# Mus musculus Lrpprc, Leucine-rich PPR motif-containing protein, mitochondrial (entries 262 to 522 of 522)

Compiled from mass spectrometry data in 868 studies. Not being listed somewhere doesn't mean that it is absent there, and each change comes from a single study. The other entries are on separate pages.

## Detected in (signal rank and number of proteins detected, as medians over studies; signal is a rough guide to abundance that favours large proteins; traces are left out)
intestinal crypt (Paneth cell-enriched) — no. 550 of 1000 (1 study)
retina — no. 960 of 3000 (14 studies, middle half 400 to 1200)
brainstem — no. 1000 of 3300 (1 study)
activated T cells — no. 840 of 2300 (1 study)
pancreas — no. 1500 of 7000 (3 studies, 240 to 2000)
cerebellum — no. 1200 of 4500 (10 studies, middle half 1000 to 1500)
olfactory bulb — no. 1100 of 3600 (3 studies, 440 to 1500)
small cell lung cancer cells — no. 1300 of 5700 (1 study)
calvaria — no. 1200 of 4600 (1 study)
lineage-negative bone marrow cells — no. 1100 of 4000 (1 study)
8-cell embryo — no. 1100 of 3900 (2 studies, 920 to 1300)
pre-B cells — no. 990 of 3000 (2 studies, 390 to 1600)
inhibitory forebrain neurons — no. 1100 of 3800 (1 study)
calvarial osteoblasts — no. 1300 of 4800 (1 study)
MII oocytes — no. 1300 of 5200 (3 studies, 970 to 1600)
kidney glomerulus — no. 1700 of 8800 (1 study)
full-grown oocytes — no. 1100 of 3200 (2 studies, 920 to 1300)
hippocampal CA pyramidal cell layer — no. 1200 of 3800 (1 study)
gonadal adipose tissue — no. 1600 of 6400 (1 study)
motor cortex — no. 900 of 2100 (1 study)
microglia — no. 1500 of 5600 (10 studies, middle half 880 to 1700)
mast cells — no. 1600 of 6600 (1 study)
lung — no. 1500 of 5700 (18 studies, middle half 600 to 1700)
nucleus accumbens — no. 870 of 1900 (3 studies, 690 to 890)
medial forebrain bundle — no. 770 of 1500 (1 study)
ventral mesencephalon — no. 770 of 1500 (1 study)
2-cell embryo — no. 960 of 2200 (1 study)
late 2-cell embryo — no. 1500 of 5200 (2 studies, 1300 to 1600)
splenic CD4+ T cells — no. 840 of 1700 (1 study)
reticulocytes — no. 1100 of 2700 (1 study)
caudate putamen — no. 790 of 1500 (1 study)
cultured microglia — no. 1700 of 7000 (1 study)
trachea — no. 750 of 1300 (1 study)
ileum (Mus musculus with Schistosoma mansoni) — no. 690 of 1100 (1 study)
late 1-cell embryo — no. 1500 of 5200 (2 studies, 1400 to 1700)
middle cerebral artery — no. 690 of 1100 (1 study)
subcutaneous white adipose tissue — no. 1700 of 6100 (3 studies, 1200 to 1900)
spinal cord — no. 1200 of 3300 (5 studies, 580 to 1500)
aorta — no. 1300 of 4000 (4 studies, 960 to 1800)
pancreatic cancer cells — no. 1800 of 7100 (1 study)
4-cell embryo — no. 1300 of 3600 (2 studies, 1000 to 1700)
morula — no. 1300 of 3300 (3 studies, 840 to 1400)
γδT17 cells — no. 1800 of 6100 (1 study)
dentate gyrus granule cell layer — no. 1400 of 3700 (1 study)
subcutaneous adipose tissue — no. 1800 of 6200 (2 studies, 1300 to 2300)
oocytes and preimplantation embryos — no. 1200 of 2600 (1 study)
blood myeloid cells — no. 1800 of 6000 (1 study)
peritoneal macrophages — no. 1900 of 6800 (1 study)
monocytic MDSCs — no. 1000 of 1900 (1 study)
Hepa 1-6 cells — no. 1800 of 6100 (2 studies, 760 to 2900)
Paneth cells — no. 1600 of 4600 (1 study)
back skin dermis — no. 1000 of 1900 (1 study)
visceral adipose tissue — no. 2000 of 6300 (2 studies, 1500 to 2500)
skin — no. 1300 of 2700 (3 studies, 900 to 1400)
colonic mucus — no. 1000 of 1500 (1 study)
Paneth cells (Mus musculus with Salmonella enterica) — no. 1800 of 4600 (1 study)
paw skin — no. 2200 of 6900 (2 studies, 2000 to 2400)
sciatic nerve — no. 2200 of 6700 (4 studies, 350 to 2600)
1-cell embryo — no. 1400 of 2500 (1 study)
ear dermis — no. 1200 of 2000 (1 study)
aortic root — no. 1400 of 2400 (1 study)
blood basophils — no. 1700 of 3700 (1 study)
kidney abscess (Mus musculus with Staphylococcus aureus) — no. 1300 of 2100 (1 study)
dorsal root ganglion macrophages — no. 1200 of 1900 (1 study)
superior mesenteric artery — no. 1400 of 2400 (1 study)
cerebral microvessels — no. 1400 of 2300 (1 study)
hippocampal graft (Homo sapiens with Mus musculus) — no. 2800 of 7600 (1 study)
lung neutrophils — no. 2000 of 3800 (1 study)
prostate — no. 2000 of 3100 (2 studies, 1900 to 2100)
bone marrow neutrophils — no. 2300 of 3800 (2 studies, 1600 to 3000)
mammary xenograft tumor (Homo sapiens with Mus musculus) — no. 4900 of 8100 (1 study)

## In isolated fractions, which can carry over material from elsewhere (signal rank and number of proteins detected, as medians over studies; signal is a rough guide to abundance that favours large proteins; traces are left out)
heart left ventricle, soluble fraction — no. 58 of 3800 (1 study)
kidney, extracted fraction — no. 45 of 2300 (1 study)
gastrocnemius muscle, soluble fraction — no. 76 of 4300 (1 study)
mesothelial cells, membranes — no. 93 of 6000 (1 study)
primary hepatocytes, insoluble fraction — no. 62 of 2200 (1 study)
primary myoblasts, cytoplasm — no. 89 of 3800 (1 study)
iKras PDAC cells, RNA-bound proteins (OOPS interface) — no. 78 of 2200 (1 study)
embryonic fibroblasts, membranes — no. 120 of 3700 (1 study)
intestinal organoids, mitochondria — no. 130 of 2700 (1 study)
brown adipose tissue, mitochondria — no. 86 of 1100 (7 studies, 34 to 130)
kidney tubular epithelial cells, mitochondria — no. 98 of 1400 (1 study)
cerebral cortex, synaptoneurosomes — no. 200 of 5500 (2 studies, 170 to 220)
embryonic fibroblasts, chromatin gradient fraction 5 — no. 68 of 570 (1 study)
brain, membranes — no. 190 of 3900 (3 studies, 120 to 950)
striatum synaptosomes, synaptosomes — no. 150 of 2500 (1 study)
brown adipocytes, mitochondria — no. 190 of 3200 (1 study)
small intestinal epithelial cells, membranes — no. 280 of 6400 (1 study)
heart, membranes — no. 220 of 3800 (2 studies, 120 to 310)
heart, mitochondria — no. 110 of 990 (12 studies, middle half 100 to 170)
pancreas, soluble fraction — no. 230 of 4000 (1 study)
skeletal muscle, mitochondria — no. 100 of 800 (2 studies, 88 to 120)
striatum, synaptic membranes — no. 200 of 3000 (1 study)
skeletal muscle, cytosol — no. 140 of 1500 (1 study)
kidney, mitochondria — no. 130 of 1100 (2 studies, 88 to 170)
embryonic stem cells, nuclear extract — no. 220 of 3200 (2 studies, 220 to 230)
brain, mitochondria — no. 200 of 2400 (3 studies, 160 to 260)
hippocampus, FACS-sorted mossy fiber synaptosomes — no. 200 of 2400 (1 study)
liver, cytoplasm — no. 340 of 6600 (1 study)
skeletal muscle, integral membranes — no. 140 of 1100 (1 study)
prefrontal cortex, synaptic membranes — no. 250 of 3100 (1 study)
hepatic stellate cells, membranes — no. 290 of 3900 (1 study)
liver, mitochondria — no. 190 of 1600 (9 studies, middle half 190 to 260)
splenic dendritic cells, intracellular compartment — no. 190 of 1500 (1 study)
striatum, synaptic mitochondria — no. 160 of 1000 (1 study)
brain, synaptic vesicles — no. 300 of 3100 (1 study)
hippocampus, autophagic vesicles — no. 260 of 1800 (1 study)
heart, decellularized extracellular matrix — no. 310 of 2600 (1 study)
bone marrow, membranes — no. 570 of 8500 (1 study)
embryonic stem cells, cytosol — no. 360 of 3300 (1 study)
forebrain, integral membranes — no. 300 of 1900 (1 study)
striatum, synaptosomes — no. 620 of 7800 (1 study)
synaptosomes — no. 360 of 2300 (2 studies, 340 to 390)
embryonic fibroblasts, chromatin gradient fraction 4 — no. 330 of 1900 (1 study)
liver, nuclear extract — no. 650 of 6500 (1 study)
hippocampus, synaptic membranes — no. 440 of 2900 (1 study)
cerebellum, synaptic membranes — no. 450 of 3000 (1 study)
cerebral cortex, synaptosomes — no. 670 of 6400 (2 studies, 170 to 1200)
cerebral cortex, synaptic membranes — no. 290 of 1100 (1 study)
GT1-7 cells, mitochondria — no. 520 of 3400 (1 study)
retina photoreceptor segments, photoreceptor segments — no. 490 of 3000 (1 study)
neocortex, 80S ribosomes — no. 430 of 2200 (1 study)
cortical neuron soma, soma — no. 740 of 5800 (1 study)
brain, synaptosomes — no. 410 of 1800 (1 study)
Neuro-2a cells, soluble fraction — no. 360 of 1300 (1 study)
C2C12 cells, cytoplasm — no. 840 of 6900 (1 study)
brain, synaptoneurosomes — no. 660 of 4300 (1 study)
embryonic stem cells, nucleus — no. 680 of 4200 (3 studies, 340 to 700)
GT1-7 cells, light organelle pellet — no. 620 of 3500 (1 study)
skeletal muscle, insoluble fraction — no. 440 of 1800 (1 study)
hippocampus, synaptosomes — no. 660 of 3900 (6 studies, 22 to 1200)
frontal cortex, synaptosomes — no. 580 of 3000 (1 study)
urinary bladder, integral membranes — no. 460 of 1800 (1 study)
liver, extracellular matrix — no. 570 of 2800 (1 study)
kidney, nuclear extract — no. 920 of 7200 (1 study)
embryonic stem cells, mitotic chromosomes — no. 630 of 3100 (1 study)
retina, membranes — no. 750 of 4200 (1 study)
iKras PDAC cells, OOPS organic phase — no. 620 of 2600 (1 study)
spinal cord, insoluble fraction — no. 770 of 3800 (1 study)
pluripotent stem cells, chromatin — no. 950 of 5600 (1 study)
stem cells, chromatin — no. 830 of 4300 (1 study)
skeletal muscle, soluble fraction — no. 710 of 3100 (1 study)
hippocampus, P2 membrane fraction — no. 700 of 2900 (1 study)
liver, membranes — no. 730 of 2400 (1 study)
inferior colliculus, synaptosome-enriched P2 fraction — no. 1000 of 4700 (1 study)
brain, nucleus — no. 900 of 3100 (1 study)
cortical neuron neurites, neurites — no. 1100 of 4500 (1 study)
early differentiated embryonic stem cells, chromatin — no. 1100 of 4200 (1 study)
lung, nuclear extract — no. 1700 of 7400 (1 study)
embryonic stem cells, chromatin — no. 2200 of 7900 (1 study)
brain microvessels, microvascular fragments — no. 2600 of 9100 (1 study)

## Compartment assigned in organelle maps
mitochondrion — cortical neurons, primary neurons, liver, E14TG2a cells, RAW264.7 cells

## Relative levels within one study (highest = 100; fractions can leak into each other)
blastocyst 100, morula 10, germinal vesicle oocytes 5, metaphase II oocytes 1, down to 8-cell embryo 1
right ventricle 100, left ventricle 72, left atrium 49, right atrium 43
kidney 100, liver 95, brain 52
kidney 100, spleen 10, thymus 8, lung 6
blastocyst 100, morula 31, 8-cell embryo 29, late 2-cell embryo 24, down to late 1-cell embryo 22
BV-2 cells 100, cultured microglia 29, microglia 24
kidney 100, liver 88, brain 43
kidney 100, heart 99, small intestine 85, stomach 82, down to lung 32
dorsal spinal cord 100, dorsal root ganglion 75, paw skin 31, sciatic nerve 29
fractions of 4T1 cells: motile vesicles 100, blebbisomes 60, 2800 g pellet 11, large extracellular vesicles 4, down to small extracellular vesicles 1

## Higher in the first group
trametinib plus nintedanib (7 days) vs untreated [secreted proteins in concentrated culture supernatant of mouse 9091 pancreatic cancer cells]: 1.5x (n=3)
LPS + IL-4 stimulation vs naive [primary B cells from mouse lymph nodes, activated in culture]: 1.9x (n=3)
activated vs naive [primary B cells from mouse lymph nodes]: 1.7x (n=3)
LPS and IL-4 (24 h) vs naive [CD19+ B cells sorted from lymph nodes of adult C57BL/6 mice]: 1.7x (n=3)
anti-IgM (40 h) vs naive [B cells purified from lymph nodes of adult C57BL/6 mice]: 1.6x (n=3)
anti-IgM + anti-CD40 (40 h) vs naive [B cells purified from lymph nodes of adult C57BL/6 mice]: 1.8x (n=3)
anti-IgM + anti-CD40 + IL-4 (40 h) vs naive [B cells purified from lymph nodes of adult C57BL/6 mice]: 1.5x (n=3)
blastocyst vs full-grown oocyte [blastocysts from C57BL/6J female x PWK/PhJ male mice, cultured in vitro from 8-cell embryos vs full-grown oocytes of C57BL/6J female mice]: 4.5x (n=2)
FOXO inhibitor vs none, both under mTOR inhibitor for 5 days [single pre-implantation mouse embryos]: 1.7x (n=4)
Candida albicans infection (5 days) vs PBS injection [flow-sorted bone marrow neutrophils of adult mice]: 4x (n=3)
CD3/CD28 activation for 48 h vs non-stimulated, empty vector [primary CD4+ T cells from mice transduced with an empty vector]: 1.6x (n=4)
CD3/CD28 stimulation for 48 h vs not stimulated, Foxk1 knockout [CD8+ T cells from wild-type mice]: 1.7x (n=4)
CYLD-deficient vs wild-type, day 3 of reprogramming [mouse embryonic fibroblasts and early iPSC colonies during reprogramming with Yamanaka factors]: 1.7x (n=3)
CYLD-deficient vs wild-type, day 4 of reprogramming [mouse embryonic fibroblasts and early iPSC colonies during reprogramming with Yamanaka factors]: 1.7x (n=3)
Clpp knockout plus Lonp1 knockdown vs control [immortalized mouse embryonic fibroblasts]: 1.7x (n=3)
COX10 knockout vs wild type [gastrocnemius muscle of adult male mice]: 1.6x (n=3)
Clpp knockout vs wild type [heart mitochondria isolated from 17-week-old mice]: 1.7x (n=3)
Mterf4 knockout vs control [Percoll-purified mitochondria from hearts of mice]: 1.6x (n=4)
Ant1 knockout vs wild type [hearts of C57BL/6J mice]: 2x (n=3)
cardiomyocyte Rhot1/2 knockout vs control, at 4 weeks of age [left ventricular heart tissue of mice with cardiomyocyte-selective Rhot1/2 deletion or controls]: 1.3x (n=6)
hypoxia (10% O2) 48 h vs normoxia [mouse HL-1 cardiomyocyte cells]: 1.6x (n=3)
4 weeks vs 1 week of age [kidney of C57BL/6J mice]: 1.8x (n=10)
AML1-ETO-driven vs MLL-AF9-driven leukemia [leukemia stem cell-enriched GFP+Kit+ bone marrow cells from mice transplanted with LSK cells transduced with an oncogene]: 3.7x (n=4)
MYC-driven hepatocellular carcinoma (MYC on) vs normal liver (MYC off) [liver of LAP-tTA/tetO-MYC mice]: 3.1x (n=9)
liver-specific Lonp1 knockout vs wild type [liver of mice]: 2.1x (n=3)
bleomycin vs saline, in Vcan heterozygous mice [lung tissue of mice]: 3.3x (n=3)
Ndufs4 knockout vs non-targeting control [allograft tumors of mouse melanoma cells grown in C57BL/6 mice]: 1.4x (n=4)
4F mini-oocytes (day 21) vs in vivo fully grown oocytes [oocyte-like cells (mini-oocytes) induced in culture from mouse embryonic stem cells vs fully grown oocytes collected from ovaries of mice]: 2.4x (n=3)
8F mini-oocytes (day 21) vs in vivo fully grown oocytes [oocyte-like cells (mini-oocytes) induced in culture from mouse embryonic stem cells vs fully grown oocytes collected from ovaries of mice]: 2.2x (n=3)
morula vs 8-cell embryo [mouse oocytes and pre-implantation embryos, zona pellucida removed]: 8.6x (n=2)
24 h activation with anti-CD3/CD28 vs resting, young mice [naive CD4+ T cells purified from spleens of mice]: 1.9x (n=3)
24 h 2D culture of primary hepatocytes vs whole liver [primary hepatocytes isolated from liver of adult male C57BL/6NTac mice and 2D-cultured vs liver of adult male C57BL/6NTac mice]: 2.1x (n=8)
activated (CD11a-positive) vs control (CD11a-negative) CD4+ T cells, in P2rx7 knockout mice [flow-sorted splenic CD4+ T cells from Plasmodium chabaudi-infected mice at day 6 of infection]: 1.5x (n=3)
cold (5 °C) vs thermoneutral (30 °C), 3 weeks [subcutaneous white adipose tissue of male C57BL/6J mice]: 3.1x (n=5)
5% protein vs 20% protein diet, both high-carbohydrate, wild type [white adipose tissue of mice]: 2.2x (n=4)

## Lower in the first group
trametinib plus nintedanib (3 days) vs untreated [secreted proteins in concentrated culture supernatant of mouse 9091 pancreatic cancer cells]: 2.4x (n=3)
mTOR inhibitor (5 days) vs normal E4.5 [single pre-implantation mouse embryos]: 1.7x (n=4)
Compound 27 Elovl1 inhibitor (5 days) vs vehicle [cytoplasmic fraction of bone marrow cells from INR leukemic mice co-cultured with bone marrow endothelial cells]: 1.8x (n=3)
Cct8 knockout vs wild type, resting [naive CD4 T cells sorted from lymph nodes of mice]: 2.9x (n=3)
Usp30 knockout vs wild type, IL-2 maintained [in vitro activated cytotoxic T lymphocytes from mouse, maintained in IL-2]: 3.3x (n=4)
Usp30 knockout vs wild type, both restimulated with anti-CD3 for 4.5 h [in vitro activated cytotoxic T lymphocytes from mouse, maintained in IL-2]: 3.1x (n=4)
Usp30 knockout vs wild type, both restimulated with anti-CD3 for 4.5 h plus cycloheximide [in vitro activated cytotoxic T lymphocytes from mouse, maintained in IL-2]: 4.1x (n=4)
RAPIDASH eluate vs sucrose cushion pellet [ribosome-associated proteins enriched by RAPIDASH from mouse E14 embryonic stem cells vs ribosome-containing sucrose cushion pellet from mouse E14 embryonic stem cells]: 1.5x (n=3)
Ssbp1 knockout vs control [ultrapure mitochondria isolated from hearts of 11-week-old mice]: 1.9x (n=5)
Ssbp1 knockout vs control [ultrapure mitochondria isolated from hearts of 17-week-old mice]: 3x (n=5)
heterozygous Chchd10 mutant knock-in vs wild type [heart tissue of mice]: 1.4x (n=4)
Polrmt knockout vs control [Percoll-purified mitochondria from hearts of mice]: 5x (n=9)
Tfam knockout vs control [Percoll-purified mitochondria from hearts of mice]: 7x (n=2)
Lrpprc knockout vs control [Percoll-purified mitochondria from hearts of mice]: quantified only in Lrpprc control (n=3)
Twnk knockout vs control [Percoll-purified mitochondria from hearts of mice]: 3.6x (n=3)
Lrpprc knockout vs control at 7 weeks of age [Percoll-purified mitochondria from hearts of mice]: 360x (n=4)
AAV wild-type Rbm20 vs PBS, in wild-type mice [hearts of mice]: 1.4x (n=4)
day 4 neutrophils vs day 0 progenitors, control cells [neutrophils differentiated from mouse Hoxb8 cells for 4 days vs mouse Hoxb8 cell-derived progenitors, before differentiation]: 1.6x (n=3)
Pam3CSK4 (100 ng/mL, 6 h) vs untreated [immortalized bone-marrow-derived macrophages from mice]: 1.6x (n=3)
Pam3CSK4 priming then transfected Kdo2-lipid A vs untreated [immortalized bone-marrow-derived macrophages from mice]: 1.6x (n=3)
Pam3CSK4 priming then transfected lipid IVa vs untreated [immortalized bone-marrow-derived macrophages from mice]: 3.1x (n=3)
unilateral ureteral obstruction vs sham operation [kidney of adult mice]: 5.5x (n=5)
postnatal day 1 vs embryonic day 15.5, wild type [whole lenses of postnatal day 1 C57BL/6J mice vs whole lenses of embryonic day 15.5 C57BL/6J mice]: 1.4x (n=3)
IMT vs vehicle, both on a chow diet [liver tissue of adult male C57BL/6N mice on a chow diet]: 3.5x (n=3)
IMT vs vehicle, both on a high-fat diet [liver tissue of adult male C57BL/6N mice on a high-fat diet]: 3.4x (n=3)
IMT vs vehicle, both on a chow diet [ultrapure mitochondria isolated from liver of adult male C57BL/6N mice on a chow diet]: 4.2x (n=3)
IMT vs vehicle, both on a high-fat diet [ultrapure mitochondria isolated from liver of adult male C57BL/6N mice on a high-fat diet]: 4.4x (n=3)
hepatocyte Tsc1 knockout with RagA GTP vs wild type [livers of adult female mice after 24 h fasting]: 1.4x (n=4)
hepatocyte-specific Atg7 knockout vs control [cytoplasmic fraction of livers from 3-month-old C57BL/6 mice]: 1.5x
IgE and IL-4 vs untreated [cultured primary mouse mast cells]: 1.9x (n=4)
valinomycin vs vehicle [mouse NIH-3T3 fibroblasts]: 2.3x (n=3)
postnatal day 5 vs day 2 [oocytes isolated from mouse ovaries]: 1.6x (n=6)
postnatal day 15 vs day 10 [oocytes isolated from mouse ovaries]: 1.9x (n=6)
Pkp2 conditional knockout vs control [right ventricle of mice]: 1.5x (n=5)
round spermatids vs late diplotene spermatocytes [sorted male germ cells from mouse testis]: 1.6x (n=3)
CAG-TFAM overexpression vs control [skeletal muscle of C57BL/6N mice]: 6.6x (n=4)
smooth muscle-specific LRP1 knockout vs wild type [superior mesenteric artery of 14-week-old mice]: 1.7x (n=4)

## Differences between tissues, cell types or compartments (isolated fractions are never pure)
big EVs vs small EVs [Mus musculus 4T1 cells]: quantified only in big EVs (n=3)
MoVes vs small EVs [extracellular vesicles from mouse 4T1 breast cancer cells]: 280x higher (n=3)
MoVes vs large EVs [extracellular vesicles from mouse 4T1 breast cancer cells]: 21x higher (n=3)
GFP-positive interneurons vs GFP-negative cells, both from sham mice [Mus musculus]: 2x higher (n=6)
GFP-positive interneurons vs GFP-negative cells, both sham [Mus musculus]: 1.5x lower (n=6)
kidney vs brain [Mus musculus]: 1.9x higher (n=2)
kidney vs brain [Mus musculus]: 2.3x higher (n=2)
kidney vs liver, ZT4 [Mus musculus nuclear extract]: 1.6x lower (n=3)
abscess vs cortex, 4 days post infection [Mus musculus]: 4.2x lower (n=3)
abscess vs cortex, 10 days post infection [Mus musculus]: 9.2x lower (n=2)
liver vs brain [Mus musculus]: 1.8x higher (n=2)
pericentric heterochromatin vs whole nuclei, liver [Mus musculus liver]: quantified only in liver nuclei (n=3)
liver vs brain [Mus musculus]: 2x higher (n=2)
lung vs kidney [Mus musculus]: 17x lower (n=3)
lung vs liver, ZT7 [Mus musculus nuclear extract]: 2.3x lower (n=3)
lung vs liver, ZT10 [Mus musculus nuclear extract]: 5.3x lower (n=3)
podocytes vs endothelial cells [Mus musculus]: 1.7x higher (n=5)
preCFU-E vs preMegE, both wild type [Mus musculus]: 1.8x higher (n=3)
outer nuclear layer vs photoreceptor segments, in control mice [Mus musculus]: 11x lower (n=6)
right atrium vs right ventricle [heart tissue of mice]: 2.4x lower (n=3)
type IIb vs type I fibers [myosin-heavy-chain-immunolabeled, laser-microdissected skeletal muscle fibers from soleus and tibialis anterior of wild-type mice]: 1.5x higher (n=15)
type IIx vs type IIb fibers [myosin-heavy-chain-immunolabeled, laser-microdissected skeletal muscle fibers from soleus and tibialis anterior of wild-type mice]: 1.6x lower (n=13)
epithelial cell-enriched fraction vs whole jejunum tissue [Mus musculus]: 1.5x higher (n=9)
TIS vs parental cell lysate [Mus musculus T-cell blasts]: 9.4x lower (n=3)
exosomes vs parental cell lysate [Mus musculus T-cell blasts]: 2.3x lower (n=3)
TIS vs parental cell lysate [Mus musculus T-cell blasts]: 6.2x lower (n=3)
exosomes vs parental cell lysate [Mus musculus T-cell blasts]: 9.6x lower (n=3)